## CD200R1 – Cell surface glycoprotein CD200 receptor 1, Homo sapiens

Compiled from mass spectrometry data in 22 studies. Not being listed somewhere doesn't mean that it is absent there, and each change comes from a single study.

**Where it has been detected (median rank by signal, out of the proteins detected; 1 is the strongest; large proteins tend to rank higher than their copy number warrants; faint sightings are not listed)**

• breast	rank 1600 of 7300 (1 study)
• blood neutrophils	rank 1600 of 3800 (9 studies, middle half 940 to 1800)
• monocyte-derived mature dendritic cells (Homo sapiens with Human alphaherpesvirus 2)	rank 1900 of 3800 (1 study)
• monocyte-derived mature dendritic cells (Homo sapiens with Human alphaherpesvirus 1)	rank 2200 of 3900 (1 study)
• neutrophils	rank 2000 of 3000 (4 studies, 1600 to 3100)
• iPSC-derived macrophages	rank 3500 of 9100 (1 study)
• monocyte-derived mature dendritic cells	rank 2400 of 3800 (1 study)

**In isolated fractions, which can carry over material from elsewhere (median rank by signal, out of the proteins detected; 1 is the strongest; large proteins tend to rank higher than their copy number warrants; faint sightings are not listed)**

• MM.1S cells, cell surface	rank 600 of 2900 (1 study)

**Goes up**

• M2a (M-CSF, then IL-4 and IL-13) vs M1 (GM-CSF, then LPS and IFN-γ) — primary human monocyte-derived macrophages differentiated in vitro from blood CD14+ monocytes — 6.3× (n=4)
• EZH2 inhibitor vs DMSO — human SU-DHL-6 diffuse large B cell lymphoma cells — 3× (n=4)
• DOT1L inhibitor plus EZH2 inhibitor vs DMSO — human SU-DHL-6 diffuse large B cell lymphoma cells — 3.4× (n=4)

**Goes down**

• triple-negative breast tumor vs matched adjacent non-tumor tissue — surgically resected breast tissue from patients with triple-negative breast cancer — 2.6× (n=9)
• M1 polarization (LPS + IFN-gamma) vs M2 polarization (IL-4 + IL-13) — in vitro polarized macrophages derived from blood monocytes of healthy donors — 10× (n=3)

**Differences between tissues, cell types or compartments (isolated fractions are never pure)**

• membrane/organelle fraction vs cytosol, resting cells — Homo sapiens CD4+ T cells — 2.3× higher (n=3)

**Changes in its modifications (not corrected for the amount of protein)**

• T327 phosphorylation (Q8TD46): SCF (8 min) vs untreated — human skin-derived mast cells cultured from skin — 4.9× lower (n=3)
• T347 phosphorylation (Q8TD46): SCF (30 min) vs untreated — human skin-derived mast cells cultured from skin — 1.9× lower (n=3)
• T347 phosphorylation (Q8TD46): SCF (30 min) vs untreated — human skin-derived mast cells cultured from foreskin tissue — 1.9× lower (n=3)